Rattus norvegicus Platelet factor 4 (Pf4)

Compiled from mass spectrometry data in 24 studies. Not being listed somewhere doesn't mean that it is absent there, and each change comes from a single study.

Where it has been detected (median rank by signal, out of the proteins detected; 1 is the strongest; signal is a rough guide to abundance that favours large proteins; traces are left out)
  blood [no. 28 of 1400 (1 study)]
  spleen [no. 41 of 2600 (1 study)]
  lung [no. 820 of 5100 (3 studies, 450 to 960)]
  liver [no. 1500 of 3500 (6 studies, 910 to 2400)]
  right ventricle [no. 1900 of 5300 (1 study)]
  heart [no. 1800 of 4300 (4 studies, 890 to 4500)]
  left atrium [no. 2400 of 5600 (1 study)]
  right atrium [no. 2800 of 5700 (1 study)]
  cardiomyocytes [no. 2500 of 4000 (1 study)]
  submandibular gland [no. 2900 of 4700 (1 study)]
  thymus [no. 2700 of 3800 (1 study)]
  neurointermediate lobe of pituitary [no. 3900 of 7400 (2 studies, 3900 to 4000)]
  left ventricle [no. 3400 of 5400 (1 study)]

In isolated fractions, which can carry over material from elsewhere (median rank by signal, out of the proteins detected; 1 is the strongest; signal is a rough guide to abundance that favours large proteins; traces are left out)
  precision-cut lung slices, culture medium [no. 62 of 220 (1 study)]
  spleen, extracellular matrix extract [no. 120 of 480 (1 study)]

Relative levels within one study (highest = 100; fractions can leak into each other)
  spleen 100, lung 13, heart 4, liver 3, down to testis 1
  lung 100
  microvascular fragment spheroids 100, angiotumoroids 6

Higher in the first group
  angiotumoroid (tumor cells plus microvascular fragments) vs tumor cell spheroid — angiotumoroids of primary rat breast tumor cells co-cultured with adipose-derived microvascular fragments in low-attachment culture vs spheroids of primary rat breast tumor cells grown in low-attachment culture — quantified only in Angiotumoroid (n=4)
  4 h after 13.5 min ischemia-reperfusion vs early time point, without preconditioning — left ventricular myocardium of adult male Sprague-Dawley rats — 6.5-fold (n=8)
  3 h after oleic acid vs before treatment — lung tissue of rats — 3.4-fold (n=3)
  cryoapplication spinal cord injury site vs intact (15 h) — spinal cord of adult Sprague-Dawley rats — 4.1-fold (n=2)

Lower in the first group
  ischemic preconditioning vs no preconditioning, 4 h after reperfusion from 13.5 min ischemia — left ventricular myocardium of adult male Sprague-Dawley rats — 4.1-fold (n=8)

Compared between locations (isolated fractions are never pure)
  defect callus with scaffold vs contralateral bone, non-diabetic rats, 21 days — femoral bone tissue of rats — 2.3-fold lower (n=4)
  defect callus with scaffold vs contralateral bone, diabetic rats, 21 days — femoral bone tissue of rats — 1.5-fold lower (n=4)
  kidney vs lung — Rattus norvegicus — 11-fold lower (n=8, technical repeats)
  lung vs kidney — Rattus norvegicus — quantified only in lung (n=4)
  skeletal muscle vs heart — Rattus norvegicus — 2.3-fold lower (n=8, technical repeats)
  testis vs liver, both fresh frozen — Rattus norvegicus — 5.6-fold lower (n=4)